ARFGAP3, ADP ribosylation factor GTPase activating protein 3 in Sus scrofa

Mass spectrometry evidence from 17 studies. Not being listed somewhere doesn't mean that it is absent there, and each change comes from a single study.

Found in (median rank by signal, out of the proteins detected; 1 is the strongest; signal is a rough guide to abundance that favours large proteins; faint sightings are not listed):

  pancreas [#630 of 6500 (2 studies, 570 to 690)]
  liver [#1100 of 5600 (1 study)]
  duodenum [#940 of 3500 (1 study)]
  pancreatic ductal organoids [#1700 of 8300 (1 study)]
  breast [#1000 of 2200 (1 study)]
  peripheral blood mononuclear cells [#1200 of 2800 (1 study)]
  airway leukocytes [#1300 of 2400 (1 study)]
  stomach fundus [#1400 of 2400 (1 study)]
  endometrium [#2000 of 5100 (1 study)]
  ileum [#1800 of 3300 (1 study)]
  lung [#2100 of 4600 (1 study)]
  right ventricle [#2300 of 5000 (1 study)]
  left ventricle [#2300 of 5000 (1 study)]
  left atrium [#2400 of 5200 (1 study)]
  stomach pylorus [#1900 of 3000 (1 study)]
  anterior pituitary cells [#2800 of 6400 (1 study)]
  kidney [#2000 of 3300 (1 study)]
  lung [#2800 of 6100 (1 study)]
  right atrium [#2500 of 5200 (1 study)]
  proximal colon [#2100 of 3500 (1 study)]
  granulosa cells [#2400 of 4300 (1 study)]
  distal colon [#2100 of 3200 (1 study)]
  cecum [#2400 of 3500 (1 study)]
  jejunum [#2400 of 3500 (1 study)]
  longissimus dorsi muscle [#3100 of 5100 (1 study)]

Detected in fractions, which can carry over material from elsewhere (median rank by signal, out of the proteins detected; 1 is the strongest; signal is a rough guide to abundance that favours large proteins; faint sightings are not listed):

  breast, decellularized extracellular matrix [#81 of 1300 (1 study)]

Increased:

  skeletal muscle (tibialis cranialis) of 3.5-month-old pigs | Duchenne muscular dystrophy model (DMD exon 52 deletion) vs wild type | 1.5-fold (n=3)